== Small-molecule content of human buffy-coat platelet concentrates after two days at room temperature ==

Human platelet concentrates were made by pooling three buffy-coat platelet units in plasma and splitting the pool. This unit was kept at 22 °C with constant agitation, the current standard for platelet storage. After two days a sample of the whole concentrate, platelets and the plasma they sit in, was extracted with cold methanol, acetonitrile and water and measured by liquid chromatography–mass spectrometry in positive ion mode.

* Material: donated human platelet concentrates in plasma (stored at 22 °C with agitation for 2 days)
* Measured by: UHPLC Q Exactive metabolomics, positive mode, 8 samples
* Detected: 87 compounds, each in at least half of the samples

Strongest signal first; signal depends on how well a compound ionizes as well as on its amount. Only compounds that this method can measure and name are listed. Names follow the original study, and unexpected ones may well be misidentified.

Valine; Carnitine; Proline; Leucine; Tryptophan; Choline; Creatine; Tyrosine; Creatinine; CAR 2:0; Isoleucine; Methionine; Alanine; Glutamine; 5-Oxoproline; Phenylalanine; Lysine; Glutamic acid; Hypoxanthine; CAR 8:1; Threonine; Ornithine; Nicotinic acid; Nicotinamide; Dimethylglycine; Histidine.
CAR 8:0; CAR 3:0; CAR 4:0; CAR 10:0; Citrulline; CAR 5:0; Arginine; 4-Acetamidobutanoic acid; N-Acetylornithine; CAR 10:1; Spermidine; CAR 16:0; Glycine; Methionine sulfoxide; Pyridoxamine; Serine; Ergothioneine; Homocysteine; CAR 4:0;OH; CoA 18:2; Adenine; Guanine; CAR 18:1; S-Adenosylhomocysteine; Adenosine; GMP.
Guanidoacetic acid; Asparagine; gamma-Glutamylalanine; Cysteine; N6-Methyllysine; Serotonin; Xanthine; Cystine; N-Amidinoaspartic acid; CAR 6:0; Bilirubin; Spermine; CAR 12:0; IMP; CAR 5:1; Glutathione; N-Methylethanolamine phosphate; gamma-Glutamylglutamine; CAR 14:1; CAR 14:0; CAR 18:0; 5,6-Dihydrouracil; Kynurenine; CAR 16:1; Aspartic acid; 5-Hydroxyisouric acid.
Hypotaurine; CAR 12:1; Sphingosine; CAR 20:4; CAR 5:0;OH; Cytidine; CAR 6:0;DC; Biliverdin; Indoxyl.

Valine gives the largest share of signal, followed by carnitine, proline, leucine and tryptophan, with choline, creatine, tyrosine and creatinine also prominent. The extract covers the whole concentrate, so much of this signal probably comes from the plasma the platelets are suspended in and not from the cells alone.